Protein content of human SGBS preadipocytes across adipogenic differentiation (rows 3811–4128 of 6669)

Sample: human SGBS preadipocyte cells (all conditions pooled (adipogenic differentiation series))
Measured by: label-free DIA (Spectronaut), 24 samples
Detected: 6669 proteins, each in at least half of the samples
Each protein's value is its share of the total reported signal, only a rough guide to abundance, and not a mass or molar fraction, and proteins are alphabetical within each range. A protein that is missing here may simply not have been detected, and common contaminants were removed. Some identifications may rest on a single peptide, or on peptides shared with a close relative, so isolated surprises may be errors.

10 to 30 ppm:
ABCA1 (Phospholipid-transporting ATPase ABCA1); ABHD16A (Phosphatidylserine lipase ABHD16A); ACAP2 (Arf-GAP with coiled-coil, ANK repeat and PH domain-containing protein 2); ADO (2-aminoethanethiol dioxygenase); AFG2B (ATPase family gene 2 protein homolog B); AHNAK2 (Protein AHNAK2); AK6 (Adenylate kinase isoenzyme 6); ANAPC2 (Anaphase-promoting complex subunit 2); ANGPTL8 (Angiopoietin-like protein 8); ANK2 (Isoform of Q01484, Ankyrin-2); ANKMY2 (Ankyrin repeat and MYND domain-containing protein 2); AQR (RNA helicase aquarius); ARFIP1 (Arfaptin-1); ARHGEF17 (Rho guanine nucleotide exchange factor 17); ARL2BP (ADP-ribosylation factor-like protein 2-binding protein); ARMCX2 (Armadillo repeat-containing X-linked protein 2); ASCC1 (Activating signal cointegrator 1 complex subunit 1); ATG7 (Ubiquitin-like modifier-activating enzyme ATG7); ATG9A (Autophagy-related protein 9A); ATP9A (Probable phospholipid-transporting ATPase IIA); BAZ1B (Tyrosine-protein kinase BAZ1B); BCAS2 (Pre-mRNA-splicing factor SPF27); BIN3 (Bridging integrator 3); BLOC1S3 (Biogenesis of lysosome-related organelles complex 1 subunit 3); BOD1L1 (Biorientation of chromosomes in cell division protein 1-like 1); BORCS5 (BLOC-1-related complex subunit 5); BORCS7 (BLOC-1-related complex subunit 7).
BORCS8 (BLOC-1-related complex subunit 8); C3 (Complement C3); C8orf33 (UPF0488 protein C8orf33); CAMK2G (Calcium/calmodulin-dependent protein kinase type II subunit gamma); CANT1 (Soluble calcium-activated nucleotidase 1); CASKIN2 (Caskin-2); CASP6 (Caspase-6); CBX5 (Chromobox protein homolog 5); CCDC90B (Coiled-coil domain-containing protein 90B, mitochondrial); CDC123 (Translation initiation factor eIF2 assembly protein); CDC42EP2 (Cdc42 effector protein 2); CDC73 (Parafibromin); CEBPZ (CCAAT/enhancer-binding protein zeta); CEBPZOS (Protein CEBPZOS); CHIT1 (Chitotriosidase-1); CHM (Rab proteins geranylgeranyltransferase component A 1); CHST3 (Carbohydrate sulfotransferase 3); CLN5 (Bis(monoacylglycero)phosphate synthase CLN5); CNOT6L (CCR4-NOT transcription complex subunit 6-like); CNOT7 (CCR4-NOT transcription complex subunit 7); COG1 (Conserved oligomeric Golgi complex subunit 1); COG4 (Conserved oligomeric Golgi complex subunit 4); COL14A1 (Collagen alpha-1(XIV) chain); COL5A1 (Collagen alpha-1(V) chain); COQ5 (2-methoxy-6-polyprenyl-1,4-benzoquinol methylase, mitochondrial); CPSF2 (Cleavage and polyadenylation specificity factor subunit 2); CPSF7 (Cleavage and polyadenylation specificity factor subunit 7).
CRTC1 (CREB-regulated transcription coactivator 1); CSNK1A1 (Casein kinase I isoform alpha); CTIF (CBP80/20-dependent translation initiation factor); CUX1 (Homeobox protein cut-like 1); CWF19L1 (CWF19-like protein 1); CXorf38 (Uncharacterized protein CXorf38); CYBC1 (Cytochrome b-245 chaperone 1); DAB2IP (Disabled homolog 2-interacting protein); DCAF13 (DDB1- and CUL4-associated factor 13); DDB2 (DNA damage-binding protein 2); DDX24 (ATP-dependent RNA helicase DDX24); DDX28 (Probable ATP-dependent RNA helicase DDX28); DDX52 (Probable ATP-dependent RNA helicase DDX52); DGUOK (Deoxyguanosine kinase, mitochondrial); DHX29 (ATP-dependent RNA helicase DHX29); DIP2C (Disco-interacting protein 2 homolog C); DNAAF10 (Dynein axonemal assembly factor 10); DNAJC7 (DnaJ homolog subfamily C member 7); DOCK10 (Dedicator of cytokinesis protein 10); DPP9 (Dipeptidyl peptidase 9); ECD (Protein ecdysoneless homolog); ECSIT (Evolutionarily conserved signaling intermediate in Toll pathway, mitochondrial); EFEMP2 (EGF-containing fibulin-like extracellular matrix protein 2); EHBP1L1 (EH domain-binding protein 1-like protein 1); ELOVL1 (Very long chain fatty acid elongase 1); ENOSF1 (Mitochondrial enolase superfamily member 1); ENSG00000285330 (Group XIIA secretory phospholipase A2).
ENTPD8 (Ectonucleoside triphosphate diphosphohydrolase 8); EPN2 (Epsin-2); EPS15L1 (Epidermal growth factor receptor substrate 15-like 1); EPS8 (Epidermal growth factor receptor kinase substrate 8); EXOSC5 (Exosome complex component RRP46); FAM135B (Protein FAM135B); FASTKD2 (FAST kinase domain-containing protein 2, mitochondrial); FBXO7 (F-box only protein 7); FLYWCH2 (FLYWCH family member 2); FN3KRP (Ketosamine-3-kinase); FNDC3B (Fibronectin type III domain-containing protein 3B); FOCAD (Focadhesin); FRMD8 (FERM domain-containing protein 8); GABPA (GA-binding protein alpha chain); GALNS (N-acetylgalactosamine-6-sulfatase); GALNT7 (N-acetylgalactosaminyltransferase 7); GEMIN6 (Gem-associated protein 6); GGA2 (ADP-ribosylation factor-binding protein GGA2); GLTP (Glycolipid transfer protein); GNAI3 (Guanine nucleotide-binding protein G(i) subunit alpha-3); GNPAT (Dihydroxyacetone phosphate acyltransferase); GOLIM4 (Golgi integral membrane protein 4); GOLM1 (Golgi membrane protein 1); GON7 (EKC/KEOPS complex subunit GON7); GOSR1 (Golgi SNAP receptor complex member 1); GPR89A/GPR89B (Golgi pH regulator A); GREM1 (Gremlin-1).
GSTA4 (Glutathione S-transferase A4); GSTM5 (Glutathione S-transferase Mu 5); GSTZ1 (Isoform of O43708, Maleylacetoacetate isomerase); GTF2A2 (Transcription initiation factor IIA subunit 2); GUF1 (Translation factor GUF1, mitochondrial); HAX1 (HCLS1-associated protein X-1); HDDC3 (Guanosine-3',5'-bis(diphosphate) 3'-pyrophosphohydrolase MESH1); HDGFL2 (Hepatoma-derived growth factor-related protein 2); HEXIM1 (Protein HEXIM1); HIP1 (Huntingtin-interacting protein 1); HTT (Huntingtin); ICAM1 (Intercellular adhesion molecule 1); IGF2BP3 (Insulin-like growth factor 2 mRNA-binding protein 3); IGFALS (Insulin-like growth factor-binding protein complex acid labile subunit); ILKAP (Integrin-linked kinase-associated serine/threonine phosphatase 2C); INPP5A (Inositol polyphosphate-5-phosphatase A); INPP5K (Inositol polyphosphate 5-phosphatase K); INTS3 (Integrator complex subunit 3); ITCH (E3 ubiquitin-protein ligase Itchy homolog); JMJD6 (Bifunctional arginine demethylase and lysyl-hydroxylase JMJD6); KEAP1 (Kelch-like ECH-associated protein 1); KIAA2013 (Uncharacterized protein KIAA2013); LAIR1 (Leukocyte-associated immunoglobulin-like receptor 1); LARP4 (La-related protein 4); LARS2 (Leucine--tRNA ligase, mitochondrial); LGALS12 (Galectin-12); LIG3 (DNA ligase 3).
LINC02872 (Uncharacterized protein encoded by LINC02872); LPGAT1 (Acyl-CoA:lysophosphatidylglycerol acyltransferase 1); MAPK12 (Mitogen-activated protein kinase 12); MCM3 (DNA replication licensing factor MCM3); MECP2 (Methyl-CpG-binding protein 2); METTL9 (Protein-L-histidine N-pros-methyltransferase); MGAT1 (Alpha-1,3-mannosyl-glycoprotein 2-beta-N-acetylglucosaminyltransferase); MIEF1 (Mitochondrial dynamics protein MIEF1); MKKS (Alternative protein MKKS); MKRN1 (E3 ubiquitin-protein ligase makorin-1); MLF2 (Myeloid leukemia factor 2); MPG (DNA-3-methyladenine glycosylase); MRGPRF (Mas-related G-protein coupled receptor member F); MRPL18 (Large ribosomal subunit protein uL18m); MRPL40 (Large ribosomal subunit protein mL40); MRPS25 (Small ribosomal subunit protein mS25); MSH2 (DNA mismatch repair protein Msh2); MSRB2 (Methionine-R-sulfoxide reductase B2, mitochondrial); MT-ND3 (NADH-ubiquinone oxidoreductase chain 3); MTM1 (Myotubularin); MTPAP (Poly(A) RNA polymerase, mitochondrial); MTREX (Exosome RNA helicase MTR4); NAA16 (N-alpha-acetyltransferase 16, NatA auxiliary subunit); NAA38 (N-alpha-acetyltransferase 38, NatC auxiliary subunit); NCBP1 (Nuclear cap-binding protein subunit 1); NDUFAF7 (Protein arginine methyltransferase NDUFAF7, mitochondrial); NECTIN2 (Nectin-2).
NEFL (Neurofilament light polypeptide); NELFE (Negative elongation factor E); NHERF2 (Na(+)/H(+) exchange regulatory cofactor NHE-RF2); NLRX1 (NLR family member X1); NMI (N-myc-interactor); NPR3 (Atrial natriuretic peptide receptor 3); NRBF2 (Nuclear receptor-binding factor 2); NSUN2 (RNA cytosine C(5)-methyltransferase NSUN2); NTMT1 (N-terminal Xaa-Pro-Lys N-methyltransferase 1); NUF2 (Kinetochore protein Nuf2); NUP35 (Nucleoporin NUP35); NUP88 (Nuclear pore complex protein Nup88); ODR4 (Protein odr-4 homolog); OPTN (Optineurin); ORMDL2 (ORM1-like protein 2); OSGEP (tRNA N6-adenosine threonylcarbamoyltransferase); OTUD6B (Deubiquitinase OTUD6B); OXNAD1 (Oxidoreductase NAD-binding domain-containing protein 1); OXR1 (Oxidation resistance protein 1); PACS1 (Phosphofurin acidic cluster sorting protein 1); PAPPA (Pappalysin-1); PARP4 (Protein mono-ADP-ribosyltransferase PARP4); PAWR (PRKC apoptosis WT1 regulator protein); PAXX (Protein PAXX); PCID2 (PCI domain-containing protein 2); PCM1 (Isoform of Q15154, PCM1_C domain-containing protein); PCNT (Pericentrin).
PCYOX1L (Prenylcysteine oxidase 1-like); PDCL (Phosducin-like protein); PDGFRA (Platelet-derived growth factor receptor alpha); PDK4 ([Pyruvate dehydrogenase (acetyl-transferring)] kinase isozyme 4, mitochondrial); PES1 (Pescadillo homolog); PEX11B (Peroxisomal membrane protein 11B); PGGT1B (Geranylgeranyl transferase type-1 subunit beta); PIGU (GPI-anchor transamidase component PIGU); PIK3CA (Phosphatidylinositol 4,5-bisphosphate 3-kinase catalytic subunit alpha isoform); PIP4P1 (Type 1 phosphatidylinositol 4,5-bisphosphate 4-phosphatase); PLRG1 (Pleiotropic regulator 1); POGLUT2 (Protein O-glucosyltransferase 2); POLD2 (DNA polymerase delta subunit 2); POLR1D (DNA-directed RNA polymerases I and III subunit RPAC2); POLR2L (DNA-directed RNA polymerases I, II, and III subunit RPABC5); PPAT (Amidophosphoribosyltransferase); PPP1R13L (RelA-associated inhibitor); PPP4R1 (Serine/threonine-protein phosphatase 4 regulatory subunit 1); PPP4R3A (Serine/threonine-protein phosphatase 4 regulatory subunit 3A); PPTC7 (Protein phosphatase PTC7 homolog); PRKAB1 (5'-AMP-activated protein kinase subunit beta-1); PRKAB2 (5'-AMP-activated protein kinase subunit beta-2); PRKCE (Protein kinase C epsilon type); PSMG1 (Proteasome assembly chaperone 1); PTRH1 (Peptidyl-tRNA hydrolase); PXN (Paxillin); PYCR3 (Pyrroline-5-carboxylate reductase 3).
QPRT (Nicotinate-nucleotide pyrophosphorylase [carboxylating]); RAB33B (Ras-related protein Rab-33B); RABEP2 (Rab GTPase-binding effector protein 2); RABEPK (Rab9 effector protein with kelch motifs); RALBP1 (RalA-binding protein 1); RALGAPB (Ral GTPase-activating protein subunit beta); RASA1 (Ras GTPase-activating protein 1); RBBP9 (Serine hydrolase RBBP9); RBM10 (RNA-binding protein 10); RBM12B (RNA-binding protein 12B); RBM26 (RNA-binding protein 26); RBMS2 (RNA-binding motif, single-stranded-interacting protein 2); RBSN (Rabenosyn-5); RCC2 (Protein RCC2); RDH10 (Retinol dehydrogenase 10); RELCH (RAB11-binding protein RELCH); RFC2 (Replication factor C subunit 2); RIPK1 (Receptor-interacting serine/threonine-protein kinase 1); RPF1 (Ribosome production factor 1); RPL7L1 (Ribosomal protein uL30-like); RPTOR (Regulatory-associated protein of mTOR); RRAGC (Ras-related GTP-binding protein C); RTL8C (Retrotransposon Gag-like protein 8C); SAFB2 (Scaffold attachment factor B2); SAP30BP (SAP30-binding protein); SASH1 (SAM and SH3 domain-containing protein 1); SCAF11 (Protein SCAF11).
SCRN3 (Secernin-3); SEPSECS (O-phosphoseryl-tRNA(Sec) selenium transferase); SEPTIN10 (Septin-10); SFXN2 (Sideroflexin-2); SGTB (Small glutamine-rich tetratricopeptide repeat-containing protein beta); SIRPA (Tyrosine-protein phosphatase non-receptor type substrate 1); SLC12A2 (Solute carrier family 12 member 2); SLC2A4 (Solute carrier family 2, facilitated glucose transporter member 4); SLC37A3 (Sugar phosphate exchanger 3); SLC39A1 (Zinc transporter ZIP1); SMPDL3A (Cyclic GMP-AMP phosphodiesterase SMPDL3A); SORBS2 (Sorbin and SH3 domain-containing protein 2); SPAST (Spastin); SPATS2L (SPATS2-like protein); SRC (Proto-oncogene tyrosine-protein kinase Src); SRPX (Sushi repeat-containing protein SRPX); SRSF11 (Serine/arginine-rich splicing factor 11); STS (Steryl-sulfatase); STX2 (Syntaxin-2); STXBP2 (Syntaxin-binding protein 2); SUPT5H (Transcription elongation factor SPT5); SYNGR1 (Synaptogyrin-1); TBC1D10B (TBC1 domain family member 10B); TCEA1 (Transcription elongation factor A protein 1); TEX10 (Testis-expressed protein 10); TGFBRAP1 (Transforming growth factor-beta receptor-associated protein 1); TMEM165 (Putative divalent cation/proton antiporter TMEM165).
TMEM231 (Transmembrane protein 231); TMEM63A (Mechanosensitive cation channel TMEM63A); TMUB1 (Transmembrane and ubiquitin-like domain-containing protein 1); TNFAIP8 (Tumor necrosis factor alpha-induced protein 8); TNS2 (Tensin-2); TOM1L1 (TOM1-like protein 1); TPST2 (Protein-tyrosine sulfotransferase 2); TRAPPC10 (Trafficking protein particle complex subunit 10); TRAPPC2/TRAPPC2B (Trafficking protein particle complex subunit 2); TRAPPC2L (Trafficking protein particle complex subunit 2-like protein); TRIM5 (Tripartite motif-containing protein 5); TRIP13 (Pachytene checkpoint protein 2 homolog); TSPYL1 (Testis-specific Y-encoded-like protein 1); TTC39B (Tetratricopeptide repeat protein 39B); TTC39C (Tetratricopeptide repeat protein 39C); TUBAL3 (Tubulin alpha chain-like 3); TXNL4A (Thioredoxin-like protein 4A); UBAC1 (Ubiquitin-associated domain-containing protein 1); UBASH3B (Ubiquitin-associated and SH3 domain-containing protein B); UBE2G1 (Ubiquitin-conjugating enzyme E2 G1); UBP1 (Upstream-binding protein 1); UCK2 (Uridine-cytidine kinase 2); UGGT2 (UDP-glucose:glycoprotein glucosyltransferase 2); UPF2 (Regulator of nonsense transcripts 2); URI1 (Unconventional prefoldin RPB5 interactor 1); USP10 (Ubiquitin carboxyl-terminal hydrolase 10); UTP18 (U3 small nucleolar RNA-associated protein 18 homolog).
VAC14 (Protein VAC14 homolog); VIPAS39 (Spermatogenesis-defective protein 39 homolog); VIRMA (Protein virilizer homolog); VKORC1 (Vitamin K epoxide reductase complex subunit 1); VPS37A (Vacuolar protein sorting-associated protein 37A); VPS53 (Vacuolar protein sorting-associated protein 53 homolog); WASF2 (Actin-binding protein WASF2); WDR33 (pre-mRNA 3' end processing protein WDR33); WDR36 (WD repeat-containing protein 36); WDR74 (WD repeat-containing protein 74); YTHDC2 (3'-5' RNA helicase YTHDC2); YTHDF3 (YTH domain-containing family protein 3); YY1 (Transcriptional repressor protein YY1); ZC3H4 (Zinc finger CCCH domain-containing protein 4); ZC3H7A (Zinc finger CCCH domain-containing protein 7A); ZC3HAV1L (Zinc finger CCCH-type antiviral protein 1-like); ZC3HC1 (Zinc finger C3HC-type protein 1); ZCCHC24 (Zinc finger CCHC domain-containing protein 24); ZFPL1 (Zinc finger protein-like 1); ZMAT2 (Zinc finger matrin-type protein 2); ZZEF1 (Zinc finger ZZ-type and EF-hand domain-containing protein 1).